RESF1, Retroelement silencing factor 1 in Homo sapiens

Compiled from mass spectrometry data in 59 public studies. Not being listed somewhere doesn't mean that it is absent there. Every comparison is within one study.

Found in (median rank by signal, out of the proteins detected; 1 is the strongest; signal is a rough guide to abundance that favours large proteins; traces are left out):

- RC-K8 cells  no. 2300 of 7800 (1 study)
- KBM-7 cells  no. 2700 of 7500 (1 study)
- naive pluripotent stem cells  no. 2100 of 4300 (1 study)
- gastric cancer cell lines  no. 3100 of 7500 (1 study)
- bone marrow plasma cells  no. 3000 of 5900 (1 study)
- THP-1 macrophages  no. 3300 of 7100 (1 study)
- T-ALL cells  no. 3500 of 7500 (1 study)
- D283 Med cells  no. 4100 of 9600 (1 study)
- embryoid bodies  no. 4400 of 9500 (1 study)
- mesenchymal stem cells  no. 3600 of 6300 (1 study)
- SKOV3-IP1 cells  no. 3900 of 6300 (1 study)
- HCT116 cells  no. 5100 of 11000 (1 study)
- OCI-Ly1 cells  no. 4500 of 7900 (1 study)
- THP-1 macrophages (Homo sapiens with Vaccinia virus)  no. 4300 of 7200 (1 study)
- HEK293 cells  no. 4800 of 8900 (2 studies, 2700 to 7000)
- HAP1 cells  no. 4300 of 6400 (1 study)
- KM12SM cells  no. 4400 of 6700 (1 study)
- T-REx-293 cells  no. 5200 of 8900 (1 study)
- trophectoderm-like cells  no. 5200 of 8600 (1 study)
- LS180 cells  no. 5900 of 11000 (1 study)
- induced pluripotent stem cells  no. 4900 of 7600 (4 studies, 3500 to 5500)
- embryonic stem cells  no. 5200 of 7900 (2 studies, 4400 to 6100)
- lymphoma cell lines  no. 6000 of 9100 (1 study)
- Flp-In T-REx 293 cells  no. 5800 of 8300 (1 study)
- PSN1 cells  no. 6200 of 8900 (1 study)
- 1321N1 cells  no. 7300 of 11000 (1 study)
- iPSC-derived cardiomyocytes  no. 7600 of 11000 (1 study)

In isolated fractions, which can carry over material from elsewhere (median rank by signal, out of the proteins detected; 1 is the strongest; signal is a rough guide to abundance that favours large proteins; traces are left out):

- fibroblasts, mitochondria  no. 380 of 2300 (1 study)

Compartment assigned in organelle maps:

- nucleus  HEK293 cells

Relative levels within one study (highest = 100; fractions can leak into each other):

- haematopoietic and lymphoid cancer cell lines 100, endometrium cancer cell lines 86, upper aerodigestive tract cancer cell lines 79, large intestine cancer cell lines 75, down to thyroid cancer cells 29
- CAL-51 cells 100, SUM149PT cells 60, HCC1143 cells 59, MCF7 cells 56, down to T47D cells 37
- KARPAS-45 cells 100, DND-41 cells 88, HPB-ALL cells 70, RPMI-8402 cells 68, down to COG-LL-394h cells 28

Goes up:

- human acute myeloid leukaemia cells | TGS1 knockdown vs control shRNA | 2.1× (n=3)
- cultured human cells (FamC set) | Torin plus ATR inhibitor vs Torin alone | 1.9× (n=4)
- human HEK293T cells | MG132 vs DMSO in complete medium | 1.6× (n=4)
- human KOLF2.1J iPSCs differentiated into neurons in culture | day 10 of neuronal differentiation vs undifferentiated iPSCs | 1.7× (n=5)
- human KOLF2.1J iPSCs differentiated into neurons in culture | day 28 of neuronal differentiation vs undifferentiated iPSCs | 2.1× (n=5)
- human KM-12 colorectal cancer cells | 100 nM CG-428 (2 h) vs DMSO | 1.5× (n=3)
- human THP-1 monocytic cells | 40 nM bis-HTE-dd-cGAMP for 18 h vs untreated | 2× (n=4)

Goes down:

- primary B cells isolated from human peripheral blood and cultured | EBV infection (4 days) vs uninfected | 1.8× (n=3)
- primary B cells isolated from human peripheral blood and cultured | EBV infection (7 days) vs uninfected | 2.2× (n=3)
- primary B cells isolated from human peripheral blood and cultured | EBV infection (14 days) vs uninfected | 2.8× (n=3)
- primary B cells isolated from human peripheral blood and cultured | EBV infection (28 days) vs uninfected | 2.4× (n=3)
- human HCT-116 colon cancer cells | CB039 (24 h) vs DMSO | 4.3× (n=4)
- induced hepatocytes differentiated from human iPSCs in culture vs human induced pluripotent stem cells | induced hepatocytes vs iPSCs, both control | quantified only in iPSC control (n=5)
- H9 human embryonic stem cells differentiating into induced neurons by NGN2 induction | day 1 vs day 0 of neuronal differentiation | 2.4× (n=2)
- H9 human embryonic stem cells differentiating into induced neurons by NGN2 induction | day 2 vs day 0 of neuronal differentiation | 3× (n=2)
- H9 human embryonic stem cells differentiating into induced neurons by NGN2 induction | day 4 vs day 0 of neuronal differentiation | 2.9× (n=2)
- H9 human embryonic stem cells differentiating into induced neurons by NGN2 induction | day 6 vs day 0 of neuronal differentiation | 2.7× (n=2); this study has 3 more such comparisons
- human induced pluripotent stem cells differentiated into keratinocytes in culture | day 17 of differentiation vs day 0 | 2.5× (n=5)
- human NGN3-inducible iPSC-derived neurons (NGN3m line) differentiated in culture | day 5 vs day 0 of doxycycline-induced NGN3 differentiation | quantified only in Day 0 (n=3)
- human Ff-I01 iPSCs differentiated into hepatocyte-like cells in 2D culture | day 17 of differentiation vs day 0 iPSCs | 2.7× (n=2)
- human Ff-I01 iPSCs differentiated into hepatocyte-like cells in 2D culture | day 21 of differentiation vs day 0 iPSCs | 2.1× (n=3)
- human Jurkat T cells | activation for 18 h vs unstimulated | 1.8× (n=3)
- human MM.1S multiple myeloma cells | E14 (1 µM, 18 h) vs DMSO | 2× (n=4)
- human PANC-1 pancreatic cancer cells | PRLX-93936 (500 nM, 10 h) vs DMSO | 1.8× (n=3)
- human PANC-1 pancreatic cancer cells | RMC-7977 (168 h) vs DMSO | 1.9× (n=3)
- human SKOV3-IP1 ovarian cancer cells | 500 nM decitabine vs untreated | 1.8× (n=3)
- PMA-differentiated human THP-1 macrophages | MVA infection (4 h) vs mock-infected (4 h) | 1.6× (n=2)
- PMA-differentiated human THP-1 macrophages | MVA infection (12 h) vs mock-infected (12 h) | 2.5× (n=2)
- PMA-differentiated human THP-1 macrophages | MVA infection with cytosine arabinoside (12 h) vs mock-infected (12 h) | 2.3× (n=2)

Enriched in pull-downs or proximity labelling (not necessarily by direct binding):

- RNA pull-downs from nuclear extract of human cultured cells | modified AMANZI A RNA pull-down vs sense control RNA pull-down | 2.2× (n=3)
- streptavidin pull-downs from human HEK293T cells transiently expressing BirA* fusion proteins | BirA*-CoREST1 pull-down vs BirA*-NLS | 2.6× (n=3)
- streptavidin pull-downs of biotinylated proteins from human HEK293T cells | C-terminal BirA-PAX3-FOXO1 proximity labelling vs BirA alone | quantified only in C-BirA PAX3-FOXO1 (n=4)
- streptavidin pull-downs of biotinylated proteins from human HEK293T cells expressing BioID-Myc constructs | BioID-Myc-EYA4 pull-down vs BioID-Myc alone | 6.3× (n=4)
- streptavidin pull-downs of biotinylated proteins from human HEK293T cells expressing miniTurbo fusions | NRF2 E79Q miniTurbo pull-down vs NLS-miniTurbo control | quantified only in NRF2 E79Q (n=3)
- streptavidin pull-downs of biotinylated proteins from human HEK293T cells expressing miniTurbo fusions | ZNF746 miniTurbo pull-down (DMSO) vs NLS-miniTurbo control | quantified only in ZNF746 DMSO (n=3)
- neutravidin pull-downs of biotinylated proteins from human NB4 cells expressing BirA ligase | C/EBPα p42-BirA vs BirA alone | 6.8× (n=8)
- streptavidin pull-downs of biotinylated proteins from human RKO cells expressing TurboID-TRIM52 vs streptavidin pull-downs of biotinylated proteins from human RKO cells expressing TurboID-EGFP | TurboID-TRIM52 pull-down vs TurboID-EGFP pull-down, both untreated | 23× (n=3)
- streptavidin pull-downs of biotinylated proteins from human RKO cells expressing TurboID-TRIM52 vs streptavidin pull-downs of biotinylated proteins from human RKO cells expressing TurboID-EGFP | TurboID-TRIM52 pull-down vs TurboID-EGFP pull-down, both with epoxomicin | 6.1× (n=3)

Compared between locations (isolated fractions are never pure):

- Homo sapiens CD4+ T cells | nucleus vs cytosol, resting cells | 5.4× higher (n=3)

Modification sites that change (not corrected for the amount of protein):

- S1208 phosphorylation (Q9HCM1): human OVCAR5 ovarian cancer cells | cisplatin for 24 h vs untreated, V5-CT45 cells | quantified only in CT45 cisplatin 24h (n=4)
- S1358 phosphorylation (Q9HCM1): human NCI-H358 lung cancer cells | MRTX1257 (24 h) vs DMSO | 1.8× lower (n=4)
- S1358 phosphorylation (Q9HCM1): human pluripotent stem cells differentiating into cerebral organoids | 4 days vs 0 min of differentiation | 1.4× lower (n=4)
- S1358 phosphorylation (Q9HCM1): human pluripotent stem cells differentiating into cerebral organoids | 8 days vs 0 min of differentiation | 1.5× lower (n=4)
- S1708 phosphorylation (Q9HCM1): human A549 cells | HBSS starvation (1 h) vs fed DMEM | 1.7× higher (n=6)
- S1708 phosphorylation (Q9HCM1): human BL-2 Burkitt lymphoma cells | 30 min anti-IgM stimulation vs unstimulated, both with DMSO solvent | 1.4× higher (n=2)
- S1708 phosphorylation (Q9HCM1): human BT-474 cells | 10% serum (10 min) vs untreated | 1.7× higher (n=4)
- S1708 phosphorylation (Q9HCM1): human HaCaT cells | 10% serum (10 min) vs untreated | 1.6× higher (n=4)
- S1744 phosphorylation (Q9HCM1): human pluripotent stem cells differentiating into cerebral organoids | 4 days vs 0 min of differentiation | 1.8× lower (n=4)
- S1744 phosphorylation (Q9HCM1): human pluripotent stem cells differentiating into cerebral organoids | 8 days vs 0 min of differentiation | 2× lower (n=4)
- S221 phosphorylation (Q9HCM1): human DLD-1 cells | 10% serum (10 min) vs untreated | 7.6× lower (n=4)
- S352 phosphorylation (Q9HCM1): human BL-2 Burkitt lymphoma cells | 30 min anti-IgM stimulation vs unstimulated, both with DMSO solvent | 1.5× lower (n=2)
- S914 phosphorylation (Q9HCM1): human DLD-1 cells | 10% serum (10 min) vs untreated | 4.7× higher (n=4)
- T1240 phosphorylation (Q9HCM1): human NCI-H358 lung cancer cells | MRTX1257 (24 h) vs DMSO | 1.6× lower (n=4)
- T1240 phosphorylation (Q9HCM1): human pluripotent stem cells differentiating into cerebral organoids | 4 days vs 0 min of differentiation | 1.6× lower (n=4)
- T1240 phosphorylation (Q9HCM1): human pluripotent stem cells differentiating into cerebral organoids | 8 days vs 0 min of differentiation | 1.5× lower (n=4)
- T1259 phosphorylation (Q9HCM1): human BL-2 Burkitt lymphoma cells | 30 min anti-IgM stimulation vs unstimulated, both with DMSO solvent | 1.8× lower (n=2)
- T469 phosphorylation (Q9HCM1): human DLD-1 cells | 10% serum (10 min) vs untreated | 1.9× lower (n=4)